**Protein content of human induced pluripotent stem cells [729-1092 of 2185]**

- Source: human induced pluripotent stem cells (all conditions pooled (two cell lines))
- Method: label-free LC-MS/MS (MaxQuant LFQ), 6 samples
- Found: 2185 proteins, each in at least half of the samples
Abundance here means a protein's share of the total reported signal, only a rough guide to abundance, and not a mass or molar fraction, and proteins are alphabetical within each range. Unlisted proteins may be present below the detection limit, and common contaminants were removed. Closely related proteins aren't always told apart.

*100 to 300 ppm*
- Apoptotic chromatin condensation inducer in the nucleus (ACIN1)
- Low molecular weight phosphotyrosine protein phosphatase (ACP1)
- Activator of 90 kDa heat shock protein ATPase homolog 1 (AHSA1)
- Aldo-keto reductase family 1 member B1 (AKR1B1)
- Aldehyde dehydrogenase X, mitochondrial (ALDH1B1)
- AP-2 complex subunit alpha-2 (AP2A2)
- AP-2 complex subunit beta (AP2B1)
- AP-3 complex subunit mu-1 (AP3M1/AP3M2)
- Adipocyte plasma membrane-associated protein (APMAP)
- Actin-related protein 2/3 complex subunit 1A (ARPC1A)
- Actin-related protein 2/3 complex subunit 4 (ARPC4)
- ATP synthase F(1) complex subunit delta, mitochondrial (ATP5F1D)
- ATP synthase F(0) complex subunit e, mitochondrial (ATP5ME)
- ATP synthase F(0) complex subunit g, mitochondrial (ATP5MG)
- ATP synthase peripheral stalk subunit F6, mitochondrial (ATP5PF)
- ATP synthase peripheral stalk subunit OSCP, mitochondrial (ATP5PO)
- V-type proton ATPase subunit B, brain isoform (ATP6V1B2)
- Ataxin-10 (ATXN10)
- Branched-chain-amino-acid aminotransferase, cytosolic (BCAT1)
- Transcription factor BTF3 (BTF3)
- Mitotic checkpoint protein BUB3 (BUB3)
- Calpain-1 catalytic subunit (CAPN1)
- Calpain small subunit 1 (CAPNS1)
- Calcium-regulated heat-stable protein 1 (CARHSP1)
- Chromobox protein homolog 1 (CBX1)
- Centromere protein V (CENPV)
- Cytoskeleton-associated protein 5 (CKAP5)
- Coatomer subunit gamma-1 (COPG1)
- Coatomer subunit zeta-1 (COPZ1)
- Cytochrome c oxidase subunit 4 isoform 1, mitochondrial (COX4I1)
- Cytochrome c oxidase subunit 6C (COX6C)
- Cytochrome c oxidase subunit 7A2, mitochondrial (COX7A2)
- Cysteine and glycine-rich protein 2 (CSRP2)
- Catenin delta-1 (CTNND1)
- Protein CutA (CUTA)
- Cytochrome c1, heme protein, mitochondrial (CYC1)
- Discoidin, CUB and LCCL domain-containing protein 1 (DCBLD1)
- Dynactin subunit 2 (DCTN2)
- Putative hydrolase DDAH2 (DDAH2)
- ATP-dependent RNA helicase DDX19A (DDX19A/DDX19B)
- Protein DEK (DEK)
- Delta(24)-sterol reductase (DHCR24)
- 7-dehydrocholesterol reductase (DHCR7)
- H/ACA ribonucleoprotein complex subunit DKC1 (DKC1)
- Dihydrolipoyllysine-residue succinyltransferase component of 2-oxoglutarate dehydrogenase complex, mitochondrial (DLST)
- DnaJ homolog subfamily A member 1 (DNAJA1)
- DnaJ homolog subfamily A member 2 (DNAJA2)
- Protein dpy-30 homolog (DPY30)
- Cytoplasmic dynein 1 intermediate chain 2 (DYNC1I2)
- Enoyl-CoA hydratase, mitochondrial (ECHS1)
- Eukaryotic translation initiation factor 3 subunit G (EIF3G)
- Eukaryotic initiation factor 4A-II (EIF4A2)
- Eukaryotic translation initiation factor 4 gamma 2 (EIF4G2)
- Eukaryotic translation initiation factor 4H (EIF4H)
- Emerin (EMD)
- Endoplasmic reticulum resident protein 44 (ERP44)
- Extended synaptotagmin-1 (ESYT1)
- Electron transfer flavoprotein subunit beta (ETFB)
- Phenylalanine--tRNA ligase alpha subunit (FARSA)
- Peptidyl-prolyl cis-trans isomerase FKBP3 (FKBP3)
- Glucose-6-phosphate 1-dehydrogenase (G6PD)
- Gem-associated protein 5 (GEMIN5)
- Alpha-galactosidase A (GLA)
- Glia maturation factor beta (GMFB)
- Glucosamine-6-phosphate deaminase 1 (GNPDA1)
- Growth factor receptor-bound protein 2 (GRB2)
- Trifunctional enzyme subunit alpha, mitochondrial (HADHA)
- Histone acetyltransferase type B catalytic subunit (HAT1)
- Vigilin (HDLBP)
- High mobility group protein HMG-I/HMG-Y (HMGA1)
- Heterogeneous nuclear ribonucleoprotein U-like protein 2 (HNRNPUL2)
- Hypoxanthine-guanine phosphoribosyltransferase (HPRT1)
- 3-hydroxyacyl-CoA dehydrogenase type-2 (HSD17B10)
- Very-long-chain 3-oxoacyl-CoA reductase (HSD17B12)
- E3 ubiquitin-protein ligase HUWE1 (HUWE1)
- Insulin-like growth factor 2 mRNA-binding protein 2 (IGF2BP2)
- Importin-4 (IPO4)
- Jupiter microtubule associated homolog 1 (JPT1)
- Junction plakoglobin (JUP)
- Kinesin heavy chain isoform 5C (KIF5C)
- Cytosol aminopeptidase (LAP3)
- Protein mago nashi homolog (MAGOH/MAGOHB)
- Midasin (MDN1)
- NAD-dependent malic enzyme, mitochondrial (ME2)
- Mannosyl-oligosaccharide glucosidase (MOGS)
- S-methyl-5'-thioadenosine phosphorylase (MTAP)
- Myotrophin (MTPN)
- Myb-binding protein 1A (MYBBP1A)
- MYG1 exonuclease (MYG1)
- RNA cytidine acetyltransferase (NAT10)
- Cytochrome c oxidase subunit NDUFA4 (NDUFA4)
- NADH-ubiquinone oxidoreductase 75 kDa subunit, mitochondrial (NDUFS1)
- Neurolysin, mitochondrial (NLN)
- NSFL1 cofactor p47 (NSFL1C)
- RNA cytosine C(5)-methyltransferase NSUN2 (NSUN2)
- Protein O-GlcNAcase (OGA)
- Dynamin-like GTPase OPA1, mitochondrial (OPA1)
- Polyadenylate-binding protein 4 (PABPC4)
- Platelet-activating factor acetylhydrolase IB subunit alpha2 (PAFAH1B2)
- Programmed cell death protein 6 (PDCD6)
- Prefoldin subunit 6 (PFDN6)
- PHD finger-like domain-containing protein 5A (PHF5A)
- 14 kDa phosphohistidine phosphatase (PHPT1)
- Plectin (PLEC)
- Perilipin-3 (PLIN3)
- DNA-directed RNA polymerases I, II, and III subunit RPABC3 (POLR2H)
- Peptidyl-prolyl cis-trans isomerase D (PPID)
- Protein phosphatase 1G (PPM1G)
- Serine/threonine-protein phosphatase PP1-alpha catalytic subunit (PPP1CA)
- Protein phosphatase 1 regulatory subunit 12A (PPP1R12A)
- Palmitoyl-protein thioesterase 1 (PPT1)
- Peroxiredoxin-4 (PRDX4)
- Pre-mRNA-processing factor 19 (PRPF19)
- Phosphoribosyl pyrophosphate synthase-associated protein 2 (PRPSAP2)
- 26S proteasome regulatory subunit 4 (PSMC1)
- 26S proteasome non-ATPase regulatory subunit 12 (PSMD12)
- 26S proteasome non-ATPase regulatory subunit 14 (PSMD14)
- 26S proteasome non-ATPase regulatory subunit 8 (PSMD8)
- Proteasome activator complex subunit 1 (PSME1)
- Glutamine--tRNA ligase (QARS1)
- Ras-related protein Rab-18 (RAB18)
- RNA-binding protein Raly (RALY)
- Ras-related protein Rap-1b (RAP1B/RAP1BL)
- Regulator of chromosome condensation (RCC1)
- Radixin (RDX)
- Ribonuclease inhibitor (RNH1)
- RNA-binding protein RO60 (RO60)
- Replication protein A 70 kDa DNA-binding subunit (RPA1)
- Large ribosomal subunit protein eL21 (RPL21)
- Large ribosomal subunit protein eL43 (RPL37A)
- Ribosome-binding protein 1 (RRBP1)
- RRP12-like protein (RRP12)
- Protein S100-A11 (S100A11)
- Scaffold attachment factor B1 (SAFB)
- Protein SEC13 homolog (SEC13)
- Septin-11 (SEPTIN11)
- Splicing factor 3B subunit 6 (SF3B6)
- Sideroflexin-1 (SFXN1)
- Electrogenic aspartate/glutamate antiporter SLC25A13, mitochondrial (SLC25A13)
- Solute carrier family 2, facilitated glucose transporter member 1 (SLC2A1)
- Structural maintenance of chromosomes protein 4 (SMC4)
- U2 small nuclear ribonucleoprotein A' (SNRPA1)
- NHP2-like protein 1 (SNU13)
- S1 RNA-binding domain-containing protein 1 (SRBD1)
- Serine/arginine repetitive matrix protein 2 (SRRM2)
- Serine/arginine-rich splicing factor 11 (SRSF11)
- Serine/threonine-protein kinase 26 (STK26/STK25)
- Stomatin-like protein 2, mitochondrial (STOML2)
- Dolichyl-diphosphooligosaccharide--protein glycosyltransferase subunit STT3A (STT3A)
- Cytotoxic granule associated RNA binding protein TIA1 (TIA1)
- Transmembrane emp24 domain-containing protein 10 (TMED10)
- Thioredoxin-related transmembrane protein 1 (TMX1)
- Mitochondrial import receptor subunit TOM70 (TOMM70)
- DNA topoisomerase 1 (TOP1)
- Translin (TSN)
- Ubiquitin-conjugating enzyme E2 D3 (UBE2D3/UBE2D2)
- SUMO-conjugating enzyme UBC9 (UBE2I)
- Ubiquitin-conjugating enzyme E2 L3 (UBE2L3)
- NEDD8-conjugating enzyme Ubc12 (UBE2M)
- Ubiquilin-1 (UBQLN1)
- Nucleolar transcription factor 1 (UBTF)
- Cytochrome b-c1 complex subunit 6, mitochondrial (UQCRH)
- Non-selective voltage-gated ion channel VDAC3 (VDAC3)
- Vacuolar protein sorting-associated protein 35 (VPS35)
- Exportin-5 (XPO5)
- Zyxin (ZYX)

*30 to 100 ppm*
- Double-stranded RNA-specific adenosine deaminase (ADAR)
- Alpha-adducin (ADD1)
- Apoptosis-inducing factor 1, mitochondrial (AIFM1)
- Aminoacyl tRNA synthase complex-interacting multifunctional protein 1 (AIMP1)
- Aminoacyl tRNA synthase complex-interacting multifunctional protein 2 (AIMP2)
- Adenylate kinase 2, mitochondrial (AK2)
- A-kinase anchor protein 12 (AKAP12)
- 4-trimethylaminobutyraldehyde dehydrogenase (ALDH9A1)
- Alkaline phosphatase, tissue-nonspecific isozyme (ALPL)
- Annexin A3 (ANXA3)
- Annexin A7 (ANXA7)
- ADP-ribosylation factor 4 (ARF4)
- Rho GTPase-activating protein 1 (ARHGAP1)
- ADP-ribosylation factor-like protein 3 (ARL3)
- Actin-related protein 2/3 complex subunit 2 (ARPC2)
- Actin-related protein 2/3 complex subunit 3 (ARPC3)
- ATPase inhibitor, mitochondrial (ATP5IF1)
- Mitochondrial dicarboxylate carrier (B4DLN1)
- Large proline-rich protein BAG6 (BAG6)
- Apoptosis regulator BAX (BAX)
- BRCA2 and CDKN1A-interacting protein (BCCIP)
- Transcription factor BTF3 homolog 4 (BTF3L4)
- Histone-arginine methyltransferase CARM1 (CARM1)
- Cell division cycle 5-like protein (CDC5L)
- CCAAT/enhancer-binding protein zeta (CEBPZ)
- CUGBP Elav-like family member 1 (CELF1)
- CUGBP Elav-like family member 5 (CELF5/CELF3/CELF6)
- Chromodomain-helicase-DNA-binding protein 1 (CHD1)
- Charged multivesicular body protein 4b (CHMP4B)
- Cysteine and histidine-rich domain-containing protein 1 (CHORDC1)
- Cold-inducible RNA-binding protein (CIRBP)
- Methylosome subunit pICln (CLNS1A)
- CCHC-type zinc finger nucleic acid binding protein (CNBP)
- 2',3'-cyclic-nucleotide 3'-phosphodiesterase (CNP)
- Coatomer subunit gamma-2 (COPG2)
- COP9 signalosome complex subunit 3 (COPS3)
- COP9 signalosome complex subunit 4 (COPS4)
- Cleavage and polyadenylation specificity factor subunit 2 (CPSF2)
- Cleavage and polyadenylation specificity factor subunit 7 (CPSF7)
- Cystatin-B (CSTB)
- CTP synthase 2 (CTPS2)
- Src substrate cortactin (CTTN)
- Cytochrome b5 type B (CYB5B)
- Drebrin-like protein (DBNL)
- dCTP pyrophosphatase 1 (DCTPP1)
- L-xylulose reductase (DCXR)
- D-dopachrome decarboxylase (DDT/DDTL)
- Probable ATP-dependent RNA helicase DDX46 (DDX46)
- Dihydrolipoyllysine-residue acetyltransferase component of pyruvate dehydrogenase complex, mitochondrial (DLAT)
- DnaJ homolog subfamily C member 8 (DNAJC8)
- Dynamin-1 (DNM1)
- Developmental pluripotency-associated protein 4 (DPPA4)
- Enoyl-CoA delta isomerase 1, mitochondrial (ECI1)
- Eukaryotic translation initiation factor 1 (EIF1)
- Eukaryotic translation initiation factor 3 subunit H (EIF3H)
- Elongin-C (ELOC)
- ER membrane protein complex subunit 1 (EMC1)
- Protein enabled homolog (ENAH)
- Enolase-phosphatase E1 (ENOPH1)
- Epithelial cell adhesion molecule (EPCAM)
- Erlin-2 (ERLIN2)
- Electron transfer flavoprotein subunit alpha, mitochondrial (ETFA)
- RNA-binding protein EWS (EWSR1)
- Protein FAM98B (FAM98B)
- Flap endonuclease 1 (FEN1)
- Fermitin family homolog 2 (FERMT2)
- Fumarate hydratase, mitochondrial (FH)
- Peptidyl-prolyl cis-trans isomerase FKBP10 (FKBP10)
- Far upstream element-binding protein 3 (FUBP3)
- Gamma-glutamylcyclotransferase (GGCT)
- Glyoxalase domain-containing protein 4 (GLOD4)
- Glyoxylate reductase/hydroxypyruvate reductase (GRHPR)
- Very-long-chain (3R)-3-hydroxyacyl-CoA dehydratase 3 (HACD3)
- Histidine--tRNA ligase, cytoplasmic (HARS1)
- HLA class I histocompatibility antigen, A alpha chain (HLA-A)
- Heat shock-related 70 kDa protein 2 (HSPA2)
- IST1 homolog (IST1)
- Integrin beta-1 (ITGB1)
- Jupiter microtubule associated homolog 2 (JPT2)
- GTPase KRas (KRAS/HRAS)
- Laminin subunit gamma-1 (LAMC1)
- Lysosome-associated membrane glycoprotein 1 (LAMP1)
- La-related protein 1 (LARP1)
- Delta(14)-sterol reductase LBR (LBR)
- Protein ERGIC-53 (LMAN1)
- Lysophosphatidylcholine acyltransferase 1 (LPCAT1)
- Leucine-rich repeat-containing protein 40 (LRRC40)
- Microtubule-actin cross-linking factor 1, isoforms 1/2/3/4/5 (MACF1)
- Mesencephalic astrocyte-derived neurotrophic factor (MANF)
- MARCKS-related protein (MARCKSL1)
- Malectin (MLEC)
- 3-mercaptopyruvate sulfurtransferase (MPST)
- Metallothionein-1X (MT1X/MT1G/MT2A/…)
- Metastasis-associated protein MTA3 (MTA3)
- Mitochondrial carrier homolog 2 (MTCH2)
- Exosome RNA helicase MTR4 (MTREX)
- NEDD8-activating enzyme E1 regulatory subunit (NAE1)
- Alpha-soluble NSF attachment protein (NAPA)
- NADH dehydrogenase [ubiquinone] iron-sulfur protein 3, mitochondrial (NDUFS3)
- Glycylpeptide N-tetradecanoyltransferase 1 (NMT1)
- Nucleolar protein 16 (NOP16)
- Nucleobindin-1 (NUCB1)
- Nuclear pore complex protein Nup133 (NUP133)
- Nuclear pore membrane glycoprotein 210 (NUP210)
- OCIA domain-containing protein 1 (OCIAD1)
- PRKC apoptosis WT1 regulator protein (PAWR)
- 28 kDa heat- and acid-stable phosphoprotein (PDAP1)
- Pyruvate dehydrogenase E1 component subunit alpha, somatic form, mitochondrial (PDHA1)
- Proline-, glutamic acid- and leucine-rich protein 1 (PELP1)
- Xaa-Pro dipeptidase (PEPD)
- Prefoldin subunit 2 (PFDN2)
- Prefoldin subunit 4 (PFDN4)
- ATP-dependent 6-phosphofructokinase, liver type (PFKL)
- Profilin-2 (PFN2)
- Mitochondrial-processing peptidase subunit beta (PMPCB)
- Pinin (PNN)
- Purine nucleoside phosphorylase (PNP)
- DNA-directed RNA polymerase II subunit RPB2 (POLR2B)
- Inorganic pyrophosphatase 2, mitochondrial (PPA2)
- Amidophosphoribosyltransferase (PPAT)
- Serine/threonine-protein phosphatase PP1-gamma catalytic subunit (PPP1CC)
- Protein phosphatase 1 regulatory subunit 14B (PPP1R14B)
- Serine/threonine-protein phosphatase 2A 56 kDa regulatory subunit gamma isoform (PPP2R5C/PPP2R5D)
- Serine/threonine-protein phosphatase 4 catalytic subunit (PPP4C)
- Proteasome subunit beta type-7 (PSMB7)
- Parathymosin (PTMS)
- Serine/threonine-protein phosphatase 2A activator (PTPA)
- Ras-related protein Rab-14 (RAB14)
- Ras-related protein Rab-5C (RAB5C)
- E3 SUMO-protein ligase RanBP2 (RANBP2)
- RNA-binding protein 25 (RBM25)
- Retinol dehydrogenase 11 (RDH11)
- ATP-dependent DNA helicase Q1 (RECQL)
- Oligoribonuclease, mitochondrial (REXO2)
- Replication protein A 14 kDa subunit (RPA3)
- Large ribosomal subunit protein eL29 (RPL29)
- U3 small nucleolar RNA-interacting protein 2 (RRP9)
- Ribosome biogenesis regulatory protein homolog (RRS1)
- Sal-like protein 4 (SALL4)
- Small COPII coat GTPase SAR1A (SAR1A)
- Spliceosome associated factor 3, U4/U6 recycling protein (SART3)
- Succinate dehydrogenase [ubiquinone] flavoprotein subunit, mitochondrial (SDHA)
- Protein transport protein Sec31A (SEC31A)
- Splicing factor 3B subunit 4 (SF3B4)
- Small glutamine-rich tetratricopeptide repeat-containing protein alpha (SGTA)
- SH3 domain-binding glutamic acid-rich-like protein 3 (SH3BGRL3)
- Endophilin-A2 (SH3GL1)
- Superkiller complex protein 8 (SKIC8)
- Monocarboxylate transporter 1 (SLC16A1)
- Tricarboxylate transport protein, mitochondrial (SLC25A1)
- Electrogenic aspartate/glutamate antiporter SLC25A12, mitochondrial (SLC25A12)
- SWI/SNF-related matrix-associated actin-dependent regulator of chromatin subfamily E member 1 (SMARCE1)
- Structural maintenance of chromosomes protein 3 (SMC3)
- WD40 repeat-containing protein SMU1 (SMU1)
- U1 small nuclear ribonucleoprotein C (SNRPC)
- Small nuclear ribonucleoprotein E (SNRPE)
- Sorting nexin-12 (SNX12)
- Signal peptidase complex subunit 2 (SPCS2)
- Spermidine synthase (SRM)
- Serrate RNA effector molecule homolog (SRRT)
- Serine/arginine-rich splicing factor 5 (SRSF5)
- Single-stranded DNA-binding protein, mitochondrial (SSBP1)
- Signal transducer and activator of transcription 1-alpha/beta (STAT1)
- Serine/threonine-protein kinase 10 (STK10)
- Succinate--CoA ligase [ADP-forming] subunit beta, mitochondrial (SUCLA2)
- Tubulin-specific chaperone E (TBCE)
- Transcription elongation regulator 1 (TCERG1)
- Transcription factor A, mitochondrial (TFAM)
- Protein TFG (TFG)
- TIR domain-containing adapter molecule 2 (TICAM2/TMED7)
- Mitochondrial import inner membrane translocase subunit TIM50 (TIMM50)
- Mitochondrial import inner membrane translocase subunit Tim8 B (TIMM8B)
- Transmembrane 9 superfamily member 3 (TM9SF3)
- Transmembrane emp24 domain-containing protein 9 (TMED9)
- Thymosin beta-10 (TMSB10)
- Mitochondrial import receptor subunit TOM20 homolog (TOMM20)
- DNA topoisomerase 2-beta (TOP2B)
- Tropomyosin beta chain (TPM2)
- Transformer-2 protein homolog alpha (TRA2A)
- Tubulin--tyrosine ligase-like protein 12 (TTLL12)
- Tubulin alpha-4A chain (TUBA4A)
- Tubulin beta-4A chain (TUBB4A)
- Tubulin beta-6 chain (TUBB6)
- Ubiquitin-conjugating enzyme E2 variant 1 (UBE2V1)
- E3 ubiquitin-protein ligase UBR4 (UBR4)
- E3 ubiquitin-protein ligase UBR5 (UBR5)
- Regulator of nonsense transcripts 1 (UPF1)
- General vesicular transport factor p115 (USO1)
- Ubiquitin carboxyl-terminal hydrolase 10 (USP10)
- Ubiquitin carboxyl-terminal hydrolase 14 (USP14)
- Ubiquitin carboxyl-terminal hydrolase 7 (USP7)
- U3 small nucleolar RNA-associated protein 14 homolog A (UTP14A/UTP14C)
- Vasodilator-stimulated phosphoprotein (VASP)
- Vacuolar protein sorting-associated protein 16 homolog (VPS16)
- Ribosome biogenesis protein WDR12 (WDR12)
- WD repeat-containing protein 18 (WDR18)
- Methylosome protein WDR77 (WDR77)
- 5'-3' exoribonuclease 2 (XRN2)